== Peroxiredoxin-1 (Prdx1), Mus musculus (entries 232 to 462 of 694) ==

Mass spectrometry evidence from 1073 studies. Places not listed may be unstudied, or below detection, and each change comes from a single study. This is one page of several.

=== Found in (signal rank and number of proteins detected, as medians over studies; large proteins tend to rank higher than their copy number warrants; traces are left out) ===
kidney abscess (Mus musculus with Staphylococcus aureus) [rank 76 of 2100 (1 study)]
brainstem [rank 120 of 5000 (2 studies, 91 to 140)]
olfactory bulb [rank 100 of 3600 (3 studies, 49 to 280)]
bone marrow inflammatory monocytes [rank 140 of 6700 (1 study)]
colon enterocytes [rank 65 of 1500 (1 study)]
lymph node T cells [rank 140 of 7000 (1 study)]
alveolar type 2 cells [rank 100 of 3700 (1 study)]
colon secretory progenitor cells [rank 58 of 1100 (1 study)]
spinal cord [rank 98 of 3300 (6 studies, 85 to 120)]
sublingual gland [rank 110 of 3900 (1 study)]
monocytic MDSCs [rank 76 of 1900 (1 study)]
mesangial cells [rank 100 of 3500 (1 study)]
forepaw [rank 100 of 3500 (1 study)]
saliva [rank 93 of 2700 (1 study)]
inhibitory forebrain neurons [rank 110 of 3800 (1 study)]
heart endothelial cells [rank 53 of 820 (1 study)]
dorsal root ganglion [rank 160 of 7900 (3 studies, 140 to 170)]
trachea [rank 68 of 1300 (1 study)]
bone marrow [rank 98 of 2600 (5 studies, 40 to 130)]
colon tuft cells [rank 55 of 830 (1 study)]
cecal submucosal edema [rank 88 of 2100 (1 study)]
hematopoietic stem cells [rank 76 of 1500 (3 studies, 68 to 100)]
brown adipose tissue [rank 120 of 3800 (12 studies, middle half 110 to 150)]
fibroblasts [rank 160 of 6400 (2 studies, 54 to 260)]
hippocampal slice culture [rank 83 of 1800 (1 study)]
embryo head [rank 170 of 7400 (1 study)]
3T3-L1 adipocytes [rank 110 of 3000 (1 study)]
hematopoietic progenitor cells [rank 170 of 6600 (1 study)]
thoracic aorta [rank 140 of 4400 (2 studies, 87 to 200)]
left ventricle [rank 150 of 4600 (7 studies, 69 to 420)]
gonadal white adipose tissue [rank 71 of 1000 (1 study)]
LLC cells [rank 160 of 5500 (1 study)]
hepatocytes [rank 140 of 3900 (5 studies, 34 to 220)]
neural stem cells [rank 130 of 3600 (4 studies, 40 to 330)]
submandibular gland [rank 140 of 3900 (1 study)]
gastrocnemius muscle [rank 120 of 2700 (7 studies, 77 to 330)]
cerebellum [rank 130 of 3400 (13 studies, middle half 120 to 160)]
tendon [rank 120 of 3000 (2 studies, 56 to 190)]
hepatocellular carcinoma tumor [rank 75 of 1100 (1 study)]
blood basophils [rank 140 of 3700 (1 study)]
urinary catheter (Mus musculus with Enterococcus faecalis) [rank 27 of 140 (1 study)]
right atrium [rank 170 of 5500 (2 studies, 140 to 210)]
aortic root [rank 120 of 2400 (1 study)]
periodontal ligament [rank 52 of 500 (1 study)]
MIN6 cells [rank 180 of 5600 (2 studies, 120 to 240)]
naive CD4+ T cells [rank 140 of 3500 (4 studies, 89 to 1300)]
neural retina [rank 190 of 6200 (2 studies, 170 to 210)]
quadriceps muscle [rank 140 of 3100 (3 studies, 130 to 150)]
bronchoalveolar lavage fluid [rank 64 of 690 (4 studies, 49 to 120)]
cardiac endothelial cells [rank 110 of 2100 (1 study)]
tear fluid [rank 90 of 1300 (2 studies, 88 to 93)]
retina [rank 140 of 3000 (16 studies, middle half 120 to 180)]
mIMCD-3 cells [rank 180 of 5100 (2 studies, 140 to 220)]
right ventricle [rank 180 of 4800 (4 studies, 170 to 410)]
hypothalamus [rank 160 of 3900 (9 studies, middle half 120 to 170)]
kidney medullary cells [rank 160 of 4200 (1 study)]
primary neurons [rank 180 of 5000 (2 studies, 55 to 310)]
skeletal muscle [rank 140 of 3000 (18 studies, middle half 99 to 180)]
prefrontal cortex [rank 190 of 5600 (4 studies, 120 to 400)]
cerebral microvessels [rank 120 of 2300 (1 study)]
pancreas [rank 180 of 4800 (4 studies, 150 to 230)]
dentate gyrus granule cell layer [rank 160 of 3700 (1 study)]
cone photoreceptors [rank 88 of 1100 (1 study)]
left atrium [rank 190 of 5300 (2 studies, 150 to 230)]
striatum [rank 180 of 4600 (10 studies, middle half 120 to 210)]
corpus callosum [rank 190 of 5100 (2 studies, 190 to 200)]
Th17 cells [rank 180 of 4600 (2 studies, 92 to 270)]
cortical neurons [rank 190 of 4900 (9 studies, middle half 130 to 330)]
rod photoreceptors [rank 89 of 1100 (1 study)]
ventral mesencephalon [rank 100 of 1500 (1 study)]
aortic arch [rank 110 of 1700 (3 studies, 83 to 160)]
brain [rank 180 of 4400 (48 studies, middle half 130 to 320)]
PMJ2-R cells [rank 54 of 370 (1 study)]
sperm [rank 180 of 4200 (3 studies, 95 to 330)]
muscle [rank 170 of 3500 (3 studies, 160 to 170)]
thalamus [rank 200 of 5200 (2 studies, 140 to 260)]
ventral tegmental area [rank 160 of 3200 (1 study)]
intestinal villus [rank 92 of 1000 (1 study)]
small mesenteric artery [rank 96 of 1100 (1 study)]
lymph node fibroblastic reticular cells [rank 160 of 2800 (1 study)]
pancreatic ductal adenocarcinoma xenograft (Homo sapiens with Mus musculus) [rank 160 of 2800 (1 study)]
extensor digitorum longus muscle [rank 170 of 3400 (2 studies, 160 to 180)]
cornea (Mus musculus with Homo sapiens) [rank 89 of 830 (1 study)]
diaphragm [rank 240 of 6100 (1 study)]
heart left ventricle [rank 160 of 2500 (8 studies, middle half 120 to 200)]
soleus muscle [rank 210 of 4200 (7 studies, 100 to 270)]
cortex [rank 160 of 2500 (5 studies, 120 to 390)]
medial forebrain bundle [rank 120 of 1500 (1 study)]
dorsal root ganglion macrophages [rank 140 of 1900 (1 study)]
cornea [rank 110 of 1000 (2 studies, 79 to 130)]
heart [rank 190 of 3300 (39 studies, middle half 170 to 230)]
hippocampus [rank 210 of 4100 (49 studies, middle half 140 to 310)]
Hoxb8 progenitor cells [rank 230 of 4800 (1 study)]
Hoxb8-FL cells [rank 170 of 2600 (1 study)]
nucleus accumbens [rank 140 of 1700 (4 studies, 110 to 220)]
triceps brachii muscle [rank 160 of 2000 (1 study)]
humerus [rank 56 of 240 (1 study)]
cerebral cortex [rank 240 of 4400 (16 studies, middle half 180 to 370)]
heart infarct border zone [rank 190 of 2900 (1 study)]
embryonic heart ventricle [rank 80 of 500 (1 study)]
seminal vesicle fluid [rank 83 of 530 (2 studies, 79 to 87)]
caudate putamen [rank 140 of 1500 (1 study)]
forebrain excitatory neurons [rank 250 of 4700 (1 study)]
intestinal dendritic cells [rank 90 of 580 (1 study)]
J774A.1 cells (Mus musculus with Mycobacterium smegmatis) [rank 79 of 430 (1 study)]
superior mesenteric artery [rank 190 of 2400 (1 study)]
J774A.1 macrophages [rank 39 of 98 (1 study)]
lacrimal gland [rank 150 of 1500 (1 study)]
colon epithelium (Mus musculus with Citrobacter rodentium) [rank 320 of 6300 (1 study)]
LSK hematopoietic stem and progenitor cells [rank 160 of 1500 (1 study)]
lung neutrophils [rank 270 of 4000 (2 studies, 85 to 450)]
tibialis anterior muscle [rank 190 of 1900 (4 studies, 170 to 200)]
medial prefrontal cortex [rank 220 of 2400 (1 study)]
cardiomyocytes [rank 190 of 1800 (3 studies, 110 to 320)]
cultured hippocampal neurons [rank 300 of 4400 (1 study)]
leukemia stem cells [rank 360 of 6100 (2 studies, 140 to 580)]
bone marrow neutrophils [rank 280 of 3700 (4 studies, 120 to 390)]
bone marrow stromal cells [rank 130 of 800 (1 study)]
NSC-34 cells [rank 370 of 6300 (1 study)]
flexor digitorum brevis muscle [rank 190 of 1700 (1 study)]
KP-1 cells [rank 280 of 3600 (1 study)]
hippocampal CA pyramidal cell layer [rank 290 of 3800 (1 study)]
cortical neurons (Mus musculus with West Nile virus) [rank 330 of 4800 (1 study)]
dentate gyrus [rank 300 of 3800 (2 studies, 99 to 500)]
MC3T3 cells [rank 110 of 480 (1 study)]
Th2 cells [rank 410 of 7200 (2 studies, 150 to 680)]
E0771 cells [rank 380 of 6000 (1 study)]
urine [rank 130 of 610 (5 studies, 94 to 350)]
motor cortex [rank 240 of 2100 (1 study)]
amniotic fluid [rank 120 of 530 (1 study)]
mammary xenograft tumor (Homo sapiens with Mus musculus) [rank 470 of 8100 (1 study)]
carotid artery [rank 95 of 300 (1 study)]
induced regulatory T cells [rank 360 of 3800 (1 study)]
ascites [rank 230 of 1500 (2 studies, 180 to 290)]
Hoxb8-derived neutrophils [rank 400 of 3900 (1 study)]
synovial fluid [rank 280 of 2000 (1 study)]
mixed forebrain culture [rank 400 of 3300 (1 study)]
muscle satellite cells [rank 370 of 2700 (1 study)]
brain interstitial fluid [rank 160 of 510 (1 study)]
feces (microbial community with Mus musculus) [rank 200 of 750 (1 study)]
Purkinje cells [rank 390 of 2600 (1 study)]
blood plasma (Mus musculus with Candida albicans) [rank 160 of 450 (1 study)]
blood myeloid cells [rank 610 of 6000 (1 study)]
hippocampal graft (Homo sapiens with Mus musculus) [rank 700 of 7600 (1 study)]
reticulocytes [rank 360 of 2000 (1 study)]
intestinal smooth muscle [rank 250 of 960 (1 study)]
skeletal muscle fibers [rank 350 of 1700 (2 studies, 300 to 400)]
intestinal crypt (Paneth cell-enriched) [rank 280 of 1000 (1 study)]
plantaris muscle [rank 170 of 300 (1 study)]
blood plasma [rank 300 of 900 (8 studies, middle half 230 to 340)]
cerebrospinal fluid [rank 340 of 1100 (7 studies, 310 to 460)]
blood serum [rank 300 of 840 (3 studies, 210 to 460)]
myeloid-derived suppressor cells [rank 210 of 340 (1 study)]
efferent mesenteric lymph [rank 220 of 350 (1 study)]
feces [rank 440 of 990 (1 study)]
cecal contents (microbial community with Mus musculus) [rank 730 of 1800 (1 study)]
activated CD4+ T cells [rank 2500 of 4600 (2 studies, 1700 to 3300)]

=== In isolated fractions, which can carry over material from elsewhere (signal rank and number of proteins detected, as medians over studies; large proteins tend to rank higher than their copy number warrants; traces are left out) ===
stem cells, chromatin [rank 5 of 4300 (1 study)]
brain microvessels, microvascular fragments [rank 10 of 9100 (1 study)]
Tm1 cells, culture medium [rank 4 of 940 (1 study)]
Melan-a cells, culture medium [rank 4 of 850 (1 study)]
mesothelial cells, cytosol [rank 9 of 4200 (1 study)]
liver, extracellular matrix [rank 8 of 2800 (1 study)]
cancer-associated fibroblasts, culture medium [rank 9 of 3400 (1 study)]
gonadal white adipocytes, culture medium [rank 13 of 6900 (1 study)]
bone marrow-derived macrophages, culture medium [rank 6 of 1200 (1 study)]
MH-S cells, extracellular vesicles [rank 12 of 4300 (1 study)]
hepatocytes, culture medium [rank 7 of 1400 (1 study)]
bone marrow-derived macrophages, extracellular vesicles [rank 7 of 830 (1 study)]
small intestinal epithelial cells, cytosol [rank 18 of 4900 (1 study)]
embryonic stem cells, cytosol [rank 17 of 3300 (1 study)]
cortical cultures, culture medium (Mus musculus with Human alphaherpesvirus 1) [rank 18 of 2600 (1 study)]
hepatic stellate cells, cytosol [rank 20 of 3100 (1 study)]
liver, nuclear extract [rank 30 of 6500 (1 study)]
primary hepatocytes, culture medium [rank 20 of 2900 (1 study)]
induced regulatory T cells, cell surface [rank 20 of 2400 (1 study)]
liver, cytoplasm [rank 34 of 6600 (1 study)]
spleen macrophages, culture medium [rank 7 of 280 (1 study)]
bone marrow, cytoplasm [rank 37 of 7300 (1 study)]
liver, post-nuclear supernatant [rank 29 of 3800 (1 study)]
astrocytes, culture medium [rank 29 of 3400 (1 study)]
RAW264.7 cells, culture medium [rank 13 of 680 (1 study)]
MC38 cells, culture medium [rank 21 of 1800 (1 study)]
C2C12 cells, cytoplasm [rank 44 of 6900 (1 study)]
liver, membranes [rank 34 of 3500 (1 study)]
kidney, nuclear extract [rank 53 of 7200 (1 study)]
embryonic fibroblasts, culture medium [rank 30 of 2300 (2 studies, 14 to 46)]
small intestinal epithelial cells, membranes [rank 51 of 6400 (1 study)]
cortical cultures, culture medium [rank 32 of 2500 (1 study)]
GT1-7 cells, light organelle pellet [rank 42 of 3500 (1 study)]
dental epithelium, nucleus [rank 32 of 2000 (1 study)]
embryonic fibroblasts, cytoplasm [rank 36 of 2000 (1 study)]
pancreatic cancer cells, culture medium [rank 43 of 2800 (1 study)]
8661 pancreatic cancer cells, culture medium [rank 42 of 2600 (1 study)]
intestinal organoids, mitochondria [rank 43 of 2700 (1 study)]
primary myoblasts, cytoplasm [rank 63 of 3800 (1 study)]
hepatic stellate cells, membranes [rank 68 of 3900 (1 study)]
MIN6 cells, culture medium [rank 36 of 1100 (1 study)]
brain endothelial cells, culture medium [rank 52 of 2000 (1 study)]
bone marrow-derived macrophages, phagosomes [rank 54 of 2100 (1 study)]
striatum, synaptosomes [rank 100 of 7800 (1 study)]
epiblast stem cells, chromatin [rank 76 of 4000 (1 study)]
9091 pancreatic cancer cells, culture medium [rank 69 of 2700 (1 study)]
Neuro-2a cells, soluble fraction [rank 47 of 1300 (1 study)]
reprogrammed hepatocytes, culture medium [rank 55 of 1700 (1 study)]
bone marrow neutrophils, neutrophil extracellular traps (Mus musculus with SFTS virus) [rank 91 of 4200 (1 study)]
mast cells, secretome [rank 26 of 340 (1 study)]
frontal cortex, synaptosomes [rank 79 of 3000 (1 study)]
brain endothelial cells, extracellular vesicles [rank 100 of 4900 (1 study)]
4T1 cells, extracellular vesicles [rank 49 of 1100 (1 study)]
iKras PDAC cells, OOPS organic phase [rank 76 of 2600 (1 study)]
cerebral cortex, cytosol [rank 150 of 8200 (1 study)]
skeletal muscle, soluble fraction [rank 90 of 3100 (1 study)]
lung, nuclear extract [rank 140 of 7400 (1 study)]
hippocampus, cytosol [rank 140 of 7800 (1 study)]
mesothelial cells, membranes [rank 130 of 6000 (1 study)]
lung, soluble fraction [rank 75 of 1900 (1 study)]
dermal fibroblasts, culture medium [rank 58 of 1200 (2 studies, 53 to 64)]
hippocampus, senile plaques [rank 28 of 250 (1 study)]
pancreatic cancer cell lines, culture medium [rank 46 of 650 (1 study)]
bone marrow-derived dendritic cells, phagosomes [rank 88 of 2300 (1 study)]
hippocampus, soluble fraction [rank 71 of 1500 (1 study)]
hippocampus, plaque penumbra 1 [rank 35 of 360 (1 study)]
GT1-7 cells, mitochondria [rank 110 of 3400 (1 study)]
E0771 LM2 cells, plasma membrane [rank 110 of 3300 (1 study)]
B16-F10 cells, protein aggregates [rank 70 of 1400 (1 study)]
inferior colliculus, synaptosome-enriched P2 fraction [rank 140 of 4700 (1 study)]
cytotoxic T cells, culture medium [rank 64 of 1000 (1 study)]
hippocampus, plaque penumbra 2 [rank 43 of 440 (1 study)]
gastrocnemius muscle, soluble fraction [rank 140 of 4300 (1 study)]
early differentiated embryonic stem cells, chromatin [rank 140 of 4200 (1 study)]